Notch2 Neurogenic locus notch homolog protein 2, Rattus norvegicus

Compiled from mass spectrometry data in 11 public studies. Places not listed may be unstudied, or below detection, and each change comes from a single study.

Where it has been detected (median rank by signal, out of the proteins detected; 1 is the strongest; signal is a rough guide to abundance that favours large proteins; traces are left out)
- R28 cells [rank 1700 of 4200 (1 study)]
- astrocytes [rank 1800 of 3700 (1 study)]
- atrial cardiomyocytes [rank 2500 of 4400 (1 study)]
- bone marrow mesenchymal stromal cells [rank 3300 of 7300 (1 study)]
- heart primordium [rank 3700 of 7200 (1 study)]
- Sertoli cells [rank 3000 of 4400 (1 study)]
- spinal cord [rank 3600 of 6000 (2 studies, 3000 to 4200)]

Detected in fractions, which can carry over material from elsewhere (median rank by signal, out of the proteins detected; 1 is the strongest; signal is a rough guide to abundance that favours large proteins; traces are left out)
- L6 myoblasts, membranes [rank 440 of 6200 (1 study)]

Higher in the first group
- Tbx18 transduction vs GFP transduction, in neonatal rat ventricular myocytes in culture: 1.8× (n=5)
- 3D spheroid culture vs 2D monolayer culture, in primary cells from DMBA-induced mammary tumours of female Wistar rats, expanded in culture: 1.5× (n=5)

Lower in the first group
- 1 day of differentiation vs undifferentiated myoblasts, in membrane-enriched fraction of rat L6 myoblast cell line differentiated into myotubes: 1.4× (n=3)
- 3 days of differentiation vs undifferentiated myoblasts, in membrane-enriched fraction of rat L6 myoblast cell line differentiated into myotubes: 2× (n=3)
- 7-day myotubes vs undifferentiated myoblasts, in membrane-enriched fraction of rat L6 myoblast cell line differentiated into myotubes: 3.1× (n=3)